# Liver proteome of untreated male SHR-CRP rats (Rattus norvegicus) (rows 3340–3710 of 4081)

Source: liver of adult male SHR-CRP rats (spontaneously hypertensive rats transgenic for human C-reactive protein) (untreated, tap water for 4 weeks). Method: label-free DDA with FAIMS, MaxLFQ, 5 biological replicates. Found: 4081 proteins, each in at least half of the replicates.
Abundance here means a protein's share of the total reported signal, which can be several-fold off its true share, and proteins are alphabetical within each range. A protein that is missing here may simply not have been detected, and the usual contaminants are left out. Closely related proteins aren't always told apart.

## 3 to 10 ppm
A0A0G2JZU8; Monoacylglycerol lipase ABHD2 (Abhd2) [A0A0G2K337]; (Lyso)-N-acylphosphatidylethanolamine lipase (Abhd4) [D3ZAW4]; Arf-GAP with coiled-coil, ANK repeat and PH domain-containing protein 2 (Acap2) [Q5FVC7]; Arf-GAP with dual PH domain-containing protein 2 (Adap2) [Q9JK15]; Alpha-adducin (Add1) [Q63028]; ADP-ribosylhydrolase ARH1 (Adprh) [Q02589]; AFG3 (ATPase family gene 3)-like 1 (Afg3l1) [D3ZZ20]; Arf-GAP domain and FG repeat-containing protein 1 (Agfg1) [Q4KLH5]; Protein argonaute-2 (Ago2) [Q9QZ81]; 1-acyl-sn-glycerol-3-phosphate acyltransferase (Agpat2) [D4AC45]; A-kinase anchor protein 1, mitochondrial (Akap1) [O88884].
A-kinase anchor protein 2 (Akap2) [Q5U301]; AKT1 substrate 1 (Akt1s1) [D3ZH75]; 5-aminolevulinate synthase, non-specific, mitochondrial (Alas1) [P13195]; GDP-Man:Man(3)GlcNAc(2)-PP-Dol alpha-1,2-mannosyltransferase (Alg11) [D3ZCQ2]; Dol-P-Man:Man(5)GlcNAc(2)-PP-Dol alpha-1,3-mannosyltransferase (Alg3) [F1M8K7]; Angiopoietin-related protein 3 (Angptl3) [F7FHP0]; Ankyrin repeat domain-containing protein 27 (Ankrd27) [A0A0G2JVS9]; Ankyrin repeat domain 44 (Ankrd44) [F1LZH9]; Amine oxidase [copper-containing] 3 (Aoc3) [O08590]; Junctophilin (Ap1g2) [D3ZGW2]; Methylthioribulose-1-phosphate dehydratase (Apip) [D3ZUI1]; Apolipoprotein A-V (Apoa5) [Q9QUH3].
Apolipoprotein L 7a like 1 (Apol7al1) [A0A0G2JXY3]; Apolipoprotein L 9a (Apol9a) [Q5XIB6]; Aqr [A3KNA0]; Arf-GAP with Rho-GAP domain, ANK repeat and PH domain-containing protein 1 (Arap1) [F1LM60]; Brefeldin A-inhibited guanine nucleotide-exchange protein 1 (Arfgef1) [D4A631]; Rho GTPase-activating protein 12 (Arhgap12) [A0A0G2K1Z2]; Rho GTPase-activating protein 29 (Arhgap29) [Q5PQJ5]; Rho guanine nucleotide exchange factor 7 (Arhgef7) [O55043]; E3 ubiquitin-protein ligase ARIH2 (Arih2) [D3ZJB8]; Beta-arrestin-1 (Arrb1) [P29066]; Splicing regulator ARVCF (Arvcf) [B4F7F3]; Activating signal cointegrator 1 complex subunit 1 (Ascc1) [G3V619].
Arginyl-tRNA--protein transferase 1 (Ate1) [A0A0G2JX45]; Autophagy protein 5 (Atg5) [Q3MQ06]; V-type proton ATPase subunit F (Atp6v1f) [P50408]; Aven [D3Z853]; BAR/IMD domain-containing adapter protein 2 (Baiap2) [Q6GMN2]; Brain acid soluble protein 1 (Basp1) [Q05175]; B-cell receptor-associated protein (Bcap29) [Q5XIU4]; Beclin-1 (Becn1) [Q91XJ1]; Bridge-like lipid transfer protein family member 3B (Bltp3b) [M0R8V0]; Golgi-resident adenosine 3',5'-bisphosphate 3'-phosphatase (Bpnt2) [D4AD37]; Bromodomain-containing protein 2 (Brd2) [Q6MGA9]; Similar to human chromosome 17 open reading frame 75 (C10h17orf75) [D3ZEJ9].
Complement C1q subcomponent subunit A (C1qa) [P31720]; Complement C1r subcomponent (C1r) [B5DEH7]; RCG58016 (C2cd2l) [Q5U2P5]; Calcium binding protein 39-like (Cab39l) [Q5XIJ7]; Caveolin-1 (Cav1) [P41350]; Chromobox 3 (Cbx3) [Q5RJK5]; Cbx5 protein (Cbx5) [B2RYU7]; Cd209b [F1LM87]; CDP-diacylglycerol--inositol 3-phosphatidyltransferase (Cdipt) [P70500]; CDKN2A-interacting protein (Cdkn2aip) [Q5U2X0]; Inhibitor of nuclear factor kappa-B kinase subunit alpha (Chuk) [G3V926]; Chloride channel CLIC-like protein 1 (Clcc1) [Q9WU61].
Lipid scramblase CLPTM1L (Clptm1l) [D4A416]; Calponin (Cnn2) [D3ZRX9]; CCR4-NOT transcription complex, subunit 1 (Cnot1) [G3V7M0]; Canopy 4 homolog (Zebrafish) (Cnpy4) [B1WC84]; Cog1 [F1LND1]; Conserved oligomeric Golgi complex subunit 5 (Cog5) [A0A0G2K9P5]; Cog8 [B5DF86]; COMM domain containing 8 (Commd8) [B0K015]; Mast cell carboxypeptidase A (Cpa3) [P21961]; Cleavage and polyadenylation specificity factor subunit 1 (Cpsf1) [B5DEL2]; Cleavage and polyadenylation specific factor 3 (Cpsf3) [G3V6W7]; Complement component receptor 1-like protein (Cr1l) [Q63135].
Protein disulfide isomerase Creld1 (Creld1) [Q4V7F2]; Crystallin zeta like 1 (Cryzl1) [Q5XI39]; Beta-catenin-like protein 1 (Ctnnbl1) [Q4V8K2]; Cullin-4B (Cul4b) [D3ZK73]; Cytochrome P450 2J4 (CYP2J4) [Q9QXF7]; Cytochrome P450 3A9 (Cyp3a9) [P51538]; Cytochrome P450 7A1 (Cyp7a1) [P18125]; Disabled homolog 2 (Dab2) [O88797]; Dynactin subunit 4 (Dctn4) [Q9QUR2]; DDHD domain containing 2 (Ddhd2) [D3ZJ91]; D-aspartate oxidase (Ddo) [D3ZDM7]; ATP-dependent RNA helicase (Ddx18) [Q5XHY0].
ATP-dependent RNA helicase DDX42 (Ddx42) [D4A031]; DEP domain-containing protein 7 (Depdc7) [Q4QR86]; RNA helicase (Dhx58) [D3ZD46]; DnaJ heat shock protein family (Hsp40) member B4 (Dnajb4) [Q5XIP0]; DnaJ homolog subfamily B member 6 (Dnajb6) [Q6AYU3]; DnaJ homolog subfamily C member 1 (Dnajc1) [F1LVX1]; DnaJ homolog subfamily C member 2 (Dnajc2) [Q7TQ20]; Dolichyldiphosphatase (Dolpp1) [A0A0G2JUS5]; Dr1-associated corepressor (Drap1) [A0JPP1]; Enhancer of mRNA-decapping protein 4 (Edc4) [Q3ZAV8]; alpha-1,2-Mannosidase (Edem3) [D4AB70]; Translation initiation factor eIF2B subunit alpha (Eif2b1) [Q64270].
Eukaryotic translation initiation factor 2D (Eif2d) [Q5PPG7]; Ig-like domain-containing protein (ENSRNOG00000071026) [F1LYU4]; Exocyst complex component 2 (Exoc2) [O54921]; Exocyst complex component 3 (Exoc3) [Q62825]; Exocyst complex component 4 (Exoc4) [Q62824]; Exocyst complex component 5 (Exoc5) [P97878]; Ribosomal RNA-processing protein 40 (Exosc3) [D3ZT51]; Ezrin (Ezr) [P31977]; Family with sequence similarity 50, member A (Fam50a) [G3V9M8]; F-box protein 21 (Fbxo21) [F1M5Q6]; F-box only protein 3 (Fbxo3) [D4ABP9]; F-box only protein 4 (Fbxo4) [D3ZIH4].
Ficolin-1 (Fcn1) [Q9WTS8]; Fucose kinase (Fcsk) [A0A0G2JVI4]; Fibp protein (Fibp) [Q6P775]; Fragile X messenger ribonucleoprotein 1 (Fmr1) [Q80WE1]; FRY like transcription coactivator (Fryl) [D3ZQY4]; FUN14 domain-containing protein 2 (Fundc2) [D3ZAQ0]; Glucosidase, alpha; neutral C (Ganc) [D4A7G5]; GATA zinc finger domain containing 2B (Gatad2b) [Q4V8E1]; Glycine amidinotransferase, mitochondrial (Gatm) [P50442]; Sad1 and UNC84 domain containing 1 (Get4) [F1LXF5]; PDZ domain-containing protein GIPC1 (Gipc1) [Q9Z254]; GMP reductase (Gmpr2) [A0A0G2JX25].
Golgi reassembly-stacking protein 1 (Gorasp1) [O35254]; G protein-coupled receptor 89B (Gpr89b) [F1LTD0]; Gprin3 [D3ZF21]; Growth factor receptor-bound protein 7 (Grb7) [Q9QZC5]; Glutathione S-transferase alpha-5 (Gsta5) [P46418]; Transcription initiation factor IIB (Gtf2b) [P62916]; General transcription factor IIF subunit 1 (Gtf2f1) [Q6AY96]; Guanylate cyclase soluble subunit beta-1 (Gucy1b1) [P20595]; Glycogen [starch] synthase, muscle (Gys1) [A2RRU1]; Histone H1.1 (H1-1) [D4A3K5]; HAUS augmin-like complex subunit 1 (Haus1/Ppfia4) [Q9R0A8]; E3 ubiquitin-protein ligase HECTD3 (Hectd3) [F1LVZ9].
Huntingtin interacting protein 1 (Hip1) [G3V8Y8]; Hexokinase-1 (Hk1) [P05708]; Serine protease hepsin (Hpn) [Q05511]; Heat shock 70 kDa protein 14 (Hspa14) [Q6AYB4]; Hsp70-binding protein 1 (Hspbp1) [Q6IMX7]; Family with sequence similarity 126, member B (Hycc2) [Q4V7D4]; Cation-independent mannose-6-phosphate receptor (Igf2r) [G3V824]; Ighv7-1 [F1LXY6]; Protein Red (Ik) [Q66HG8]; NF-kappa-B essential modulator (Ikbkg) [Q6TMG5]; Insulin receptor (Insr) [P15127]; Integrator complex subunit 3 (Ints3) [D3ZUT9].
IQ motif and SEC7 domain-containing protein 1 (Iqsec1) [A0A0G2JUG7]; E3 ubiquitin-protein ligase (Itch) [A0A0G2K9T1]; T-cell immunomodulatory protein (Itfg1) [Q8R4E1]; Influenza virus NS1A binding protein (Ivns1abp) [A0A0G2K427]; Tyrosine-protein kinase (Jak1) [G3V9W2]; E3 ubiquitin-protein ligase KCMF1 (Kcmf1) [A0A0G2JX46]; Kdsr [D3Z9P1]; KIAA1671 homolog (Kiaa1671) [A0A0G2JZ88]; Kinesin light chain 1 (Klc1) [P37285]; Protein KTI12 homolog (Kti12) [Q5I0L7]; Laminin subunit gamma-1 (Lamc1) [F1MAA7]; La ribonucleoprotein 4 (Larp4) [A0A0G2K8A9].
La ribonucleoprotein 4B (Larp4b) [D3ZF45]; La-related protein 7 (Larp7) [Q5XI01]; Leucine-rich repeat flightless-interacting protein 2 (Lrrfip2) [Q4V7E8]; Lsm14a protein (Lsm14a) [B2GV58]; Lanosterol synthase (Lss) [P48450]; Luc7l [G3V9R0]; Microtubule-associated protein RP/EB family member 2 (Mapre2) [Q3B8Q0]; MAM domain-containing glycosylphosphatidylinositol anchor protein 1 (Mdga1) [P85171]; Methyl-CpG-binding protein 2 (Mecp2) [Q00566]; Mitochondrial fission factor (Mff) [Q4KM98]; Alpha-1,6-mannosyl-glycoprotein 2-beta-N-acetylglucosaminyltransferase (Mgat2) [Q09326]; Methylated-DNA--protein-cysteine methyltransferase (Mgmt) [P24528].
E3 ubiquitin-protein ligase MIB1 (Mib1) [D3ZUV2]; Ubiquitin carboxyl-terminal hydrolase MINDY-1 (Mindy1) [Q5BJQ2]; Ubiquitin carboxyl-terminal hydrolase MINDY (Mindy3) [D3Z916]; Max-like protein X (Mlx) [A2VCV8]; Carbohydrate-responsive element-binding protein (Mlxipl) [Q8VIP2]; MMS19 nucleotide excision repair protein (Mms19) [M0R6T4]; Interferon activated gene 204 (Mnda) [Q5U2R8]; RNA helicase (Mov10) [D3ZUC2]; Multiple PDZ domain protein (Mpdz) [O55164]; Myosin phosphatase Rho-interacting protein (Mprip) [Q9ERE6]; Large ribosomal subunit protein uL11m (Mrpl11) [Q5XIE3]; Large ribosomal subunit protein uL16m (Mrpl16) [Q5M818].
Large ribosomal subunit protein uL24m (Mrpl24) [Q66H47]; Large ribosomal subunit protein bL28m (Mrpl28) [D3ZJY1]; Large ribosomal subunit protein bL32m (Mrpl32) [D4AEG6]; Large ribosomal subunit protein bL33m (Mrpl33) [D4ABL7]; Mrpl47 [Q3B8R7]; Large ribosomal subunit protein mL54 (Mrpl54) [D3Z9K2]; Small ribosomal subunit protein uS15m (Mrps15) [Q5XI37]; Small ribosomal subunit protein mS27 (Mrps27) [D4A3E8]; Mitochondrial ribosomal protein S30 (Mrps30) [D4A833]; Mrps9 [B0BN68]; Ribosome-recycling factor, mitochondrial (Mrrf) [Q5RKI9]; Methylenetetrahydrofolate reductase (Mthfr) [D4A7E8].
phosphatidylinositol-3,5-bisphosphate 3-phosphatase (Mtmr1) [A0A0G2JUZ0]; MTSS I-BAR domain containing 1 (Mtss1) [D3ZYM5]; Myeloid-associated differentiation marker (Myadm) [Q6VBQ5]; Myelin expression factor 2 (Myef2) [A0A0G2K402]; N-alpha-acetyltransferase 25, NatB auxiliary subunit (Naa25) [Q6QI44]; asparagine--tRNA ligase (Nars2) [A0A0G2K7D7]; NCK adaptor protein 1 (Nck1) [A0A0G2JUA7]; Bifunctional heparan sulfate N-deacetylase/N-sulfotransferase 1 (Ndst1) [Q02353]; Serine/threonine-protein kinase Nek7 (Nek7) [D3ZBE5]; Ribosome quality control complex subunit NEMF (Nemf) [A0A0G2K9F2]; Neutrophilic granule protein (Ngp) [D3ZY96]; NHL repeat containing 3 (Nhlrc3) [D4A2F6].
Nhp2 [B1WC56]; N-myc (and STAT) interactor (Nmi) [F1LQS0]; Nucleolar and coiled-body phosphoprotein 1 (Nolc1) [P41777]; GTPase NRas (Nras) [Q04970]; Nuclear receptor-binding protein (Nrbp1) [Q3SWT7]; 5'-nucleotidase domain-containing protein 1 (Nt5dc1) [B1WC66]; Oxidized purine nucleoside triphosphate hydrolase (Nudt1) [P53369]; NAD-capped RNA hydrolase NUDT12 (Nudt12) [D4A2H8]; Nuclear pore complex protein Nup153 (Nup153) [P49791]; Nucleoporin 205 (Nup205) [D4A7R3]; Nuclear pore membrane glycoprotein 210 (Nup210) [P11654]; Nucleoporin NUP35 (Nup35) [Q68FY1].
Nuclear pore complex protein Nup50 (Nup50) [O08587]; Protein odr-4 homolog (Odr4) [D3ZV63]; Mimecan (Ogn) [D3ZVB7]; Metalloendopeptidase OMA1, mitochondrial (Oma1) [D3ZS74]; Optineurin (Optn) [Q8R5M4]; ubiquitinyl hydrolase 1 (Otub2) [D3ZAR8]; OXA1L, mitochondrial inner membrane protein (Oxa1l) [D3ZRH1]; RNA polymerase II-associated factor 1 homolog (Paf1) [Q4V886]; PAN2-PAN3 deadenylation complex catalytic subunit Pan2 (Pan2) [Q6IE70]; pantothenate kinase (Pank1) [D3ZWD3]; 4'-phosphopantetheine phosphatase (Pank4) [Q923S8]; Bifunctional 3'-phosphoadenosine 5'-phosphosulfate synthase 1 (Papss1) [A0A0G2K0L0].
Poly [ADP-ribose] polymerase (Parp10) [D3ZZ94]; PRKC apoptosis WT1 regulator protein (Pawr) [Q62627]; PCI domain-containing protein 2 (Pcid2) [F1MAF5]; Phosducin-like protein 3 (Pdcl3) [Q4KLJ8]; cGMP-dependent 3',5'-cyclic phosphodiesterase (Pde2a) [Q01062]; Astrocytic phosphoprotein PEA-15 (Pea15) [Q5U318]; Peroxisome biogenesis factor 10 (Pex10) [D3ZC81]; Peroxisomal biogenesis factor 11 beta (Pex11b) [Q4KM24]; Phosphoglucomutase-like protein 5 (Pgm5) [D3ZVR9]; Pleckstrin homology-like domain, family B, member 2 (Phldb2) [D4A779]; PIH1 domain-containing protein 1 (Pih1d1) [Q4V7F5]; Phosphoinositide 3-kinase regulatory subunit 4 (Pik3r4) [P0C0R5].
Phosphatidylinositol 5-phosphate 4-kinase type-2 gamma (Pip4k2c) [O88370]; Plakophilin-3 (Pkp3) [D3ZJ50]; Multifunctional procollagen lysine hydroxylase and glycosyltransferase LH3 (Plod3) [Q5U367]; DNA polymerase beta (Polb) [P06766]; Peptidyl-prolyl cis-trans isomerase E (Ppie) [B0BMU0]; E3 ubiquitin-protein ligase PPP1R11 (Ppp1r11) [Q6MFY6]; Protein phosphatase 1 regulatory subunit 12A (Ppp1r12a) [Q10728]; Serine/threonine-protein phosphatase 2A 56 kDa regulatory subunit (Ppp2r5e) [A0A0G2JTA1]; Protein phosphatase 6, regulatory subunit 2 (Ppp6r2) [F1M6T6]; Protein arginine N-methyltransferase 1 (Prmt1) [Q63009]; Mitochondrial ribonuclease P catalytic subunit (Prorp) [B5DF07]; Serine/threonine-protein kinase PRP4 homolog (Prp4k) [Q5RKH1].
U4/U6 small nuclear ribonucleoprotein Prp4 (Prpf4) [D4A7J8]; Proteasome activator complex subunit 4 (Psme4) [A0A0G2KAX0]; Focal adhesion kinase 1 (Ptk2) [O35346]; Tyrosine-protein phosphatase non-receptor type 1 (Ptpn1) [P20417]; Receptor-type tyrosine-protein phosphatase F (Ptprf) [Q64604]; Receptor-type tyrosine-protein phosphatase S (Ptprs) [Q64605]; Ptrh2 [Q5XI86]; Peroxisomal membrane protein 4 (Pxmp4) [P59382]; Rab2b [Q3B7V5]; Rab32 [D4AEG2]; Guanine nucleotide exchange factor MSS4 (Rabif) [Q08326]; mRNA export factor (Rae1) [Q3SWS8].
Ras-related protein Rap-2 (Rap2c) [D3ZK56]; Ras association (RalGDS/AF-6) and pleckstrin homology domains 1 (Raph1) [D4ADX8]; Probable arginine--tRNA ligase, mitochondrial (Rars2) [F7FFR1]; Ras GTPase-activating protein 1 (Rasa1) [P50904]; RNA-binding protein 10 (Rbm10) [P70501]; RNA-binding protein 15 (Rbm15) [M0R3Z8]; RNA-binding protein 26 (Rbm26) [D3ZRG7]; RNA-binding protein 45 (Rbm45) [Q8CFD1]; RNA-binding protein 4B (Rbm4b) [Q64LC9]; RCC1 and BTB domain-containing protein 2 (Rcbtb2) [Q6P798]; Protein RCC2 (Rcc2) [F1LVV4]; Retinol dehydrogenase 14 (Rdh14) [D3ZUY0].
Rfk [Q6AYA7]; Rhomboid-related protein 4 (Rhbdd1) [Q4V8F3]; Ras homolog family member D (Rhod) [D4ADM8]; Rnf170 [M0R436]; E3 ubiquitin-protein ligase RNF5 (Rnf5) [Q5M807]; Renalase (Rnls) [Q5U2W9]; mRNA cap guanine-N(7) methyltransferase (Rnmt) [Q5U2U7]; Replication protein A 32 kDa subunit (Rpa2) [Q63528]; Ribonucleoside-diphosphate reductase (Rrm1) [Q5U2Q5]; MHC class Ib antigen (RT1-CE5) [Q95II0]; RNA 3'-terminal phosphate cyclase (Rtca) [Q68FS8]; Receptor (chemosensory) transporter protein 3 (Rtp3) [D4A1N0].
Protein S100-A4 (S100a4) [P05942]; Sterile alpha motif domain containing 9 like (Samd9l) [A0A0G2JVT8]; Histone deacetylase complex subunit SAP18 (Sap18) [G3V7F6]; SCY1-like protein 2 (Scyl2) [A0A0G2JVC2]; Septin-8 (Septin8) [B0BNF1]; Serpinb8 [D3ZHB5]; Splicing factor 3B subunit 4 (Sf3b4) [Q6AYL5]; Serine/threonine-protein kinase Sgk2 (Sgk2) [Q8R4U9]; Endophilin-B2 (Sh3glb2) [Q5PPJ9]; Src kinase-associated phosphoprotein 2 (Skap2) [Q920G0]; Solute carrier family 2, facilitated glucose transporter member 5 (Slc2a5) [P43427]; High affinity copper uptake protein 1 (Slc31a1) [Q9JK41].
STE20-like serine/threonine-protein kinase (Slk) [O08815]; SWI/SNF related, matrix associated, actin dependent regulator of chromatin, subfamily a, member 2 (Smarca2) [E9PTG1]; Cyclic GMP-AMP phosphodiesterase SMPDL3A (Smpdl3a) [Q641Z7]; Synaptosomal-associated protein 29 (Snap29) [Q9Z2P6]; SNF-related serine/threonine-protein kinase (Snrk) [Q63553]; Small nuclear ribonucleoprotein polypeptide B2 (Snrpb2) [B5DEQ4]; Alpha-1-syntrophin (Snta1) [B5DFL0]; Beta-2-syntrophin (Sntb2) [D3ZMX6]; SPARC (Sparc) [P16975]; Maspardin (Spg21) [Q5XIC4]; Serine palmitoyltransferase 1 (Sptlc1) [D4A2H2]; St3gal1 [E9PSJ1].
Type 2 lactosamine alpha-2,3-sialyltransferase (St3gal6) [P61943]; Cohesin subunit SA (Stag2) [A0A0G2K4D9]; STAM-binding protein (Stambp) [Q8R424]; Serine/threonine-protein kinase 16 (Stk16) [P57760]; Syntaxin-18 (Stx18) [Q68FW4]; Syntaxin-2 (Stx2) [P50279]; Syntaxin-4 (Stx4) [Q08850]; Syntaxin-8 (Stx8) [Q9Z2Q7]; SPT6 homolog, histone chaperone and transcription elongation factor (Supt6h) [F1LR36]; ATP-dependent RNA helicase SUPV3L1, mitochondrial (Supv3l1) [Q5EBA1]; Tapt1 [D4A533]; TBC1 domain family member 13 (Tbc1d13) [D4AEG7].
TBC1 domain family, member 22a (Tbc1d22a) [D3Z994]; Tubulin folding cofactor C (Tbcc) [B2GUZ7]; Tubulin-specific chaperone E (Tbce) [Q5FVQ9]; Tubulin-specific chaperone cofactor E-like protein (Tbcel) [Q5PQJ7]; THO complex subunit 2 (Thoc2) [A0A0G2K8V3]; TIP41-like protein (Tiprl) [A2VCX1]; Transmembrane 9 superfamily member 1 (Tm9sf1) [Q66HF2]; Transmembrane protein 120A (Tmem120a) [Q5HZE2]; Transmembrane protein 43 (Tmem43) [Q5XIP9]; TATA element modulatory factor 1 (Tmf1) [A0A0G2JZ48]; dolichyl-phosphate-mannose--protein mannosyltransferase (Tmtc3) [D3ZUJ8]; Thioredoxin-related transmembrane protein 2 (Tmx2) [Q5XIK2].
Transportin 2 (Tnpo2) [D3ZER6]; Transportin 3 (Tnpo3) [D4AAM0]; TOM1-like protein 1 (Tom1l1) [F1LM81]; Target of myb1 like 2 membrane trafficking protein (Tom1l2) [A0A0G2K9L2]; Tumor protein p53-inducible protein 11 (Tp53i11) [B3DMA0]; Trafficking protein particle complex subunit 8 (Trappc8) [F1M9W9]; Tripartite motif-containing protein 26 (Trim26) [P62603]; E3 ubiquitin-protein ligase TRIM47 (Trim47) [D3ZA22]; TRIO and F-actin binding protein (Triobp) [A0A0G2K1P8]; Tsukushi (Tsku) [Q6QMY6]; Tetratricopeptide repeat protein 19, mitochondrial (Ttc19) [D4A6D7]; Tetratricopeptide repeat protein 39B (Ttc39b) [D3ZC96].
Tubulin beta-3 chain (Tubb3) [Q4QRB4]; Taxilin alpha (Txlna) [B2GV14]; Thioredoxin domain-containing protein 15 (Txndc15) [Q5BJT4]; Thioredoxin domain-containing protein 9 (Txndc9) [Q8K581]; UDP-N-acetylhexosamine pyrophosphorylase-like protein 1 (Uap1l1) [B5DEH4]; Ubiquitin conjugation factor E4 (Ube4b) [F1M8V2]; UBX domain-containing protein 7 (Ubxn7) [M0R9B9]; Ubiquitin carboxyl-terminal hydrolase 4 (Usp4) [B2GUZ1]; Vacuolar protein-sorting-associated protein 36 (Vps36) [P0C0A2]; WW domain-binding protein 11 (Wbp11) [Q5PQQ2]; WD repeat-containing protein 26 (Wdr26) [F1LTR1]; WD repeat domain phosphoinositide-interacting protein 4 (Wdr45) [Q5U2Y0].
WD repeat domain phosphoinositide-interacting protein 1 (Wipi1) [B2RYM2]; Serine/threonine-protein kinase WNK1 (Wnk1) [Q9JIH7]; X-ray repair cross complementing 6 (Xrcc6) [E9PT85]; Transcriptional coactivator YAP1 (Yap1) [Q2EJA0]; Protein YIPF6 (Yipf6) [Q4QQU5]; Zinc finger CCCH domain-containing protein 14 (Zc3h14) [Q7TMD5]; Zinc finger CCHC domain-containing protein 8 (Zcchc8) [D3ZUL8]; DBIRD complex subunit ZNF326 (Zfp326) [A0A0G2K9Y9]; Zinc finger RNA-binding protein (Zfr) [Q562A2]; Zinc fingers and homeoboxes protein 3 (Zhx3) [Q80Z36]; Zyg-11 family member B, cell cycle regulator (Zyg11b) [F1M8P2].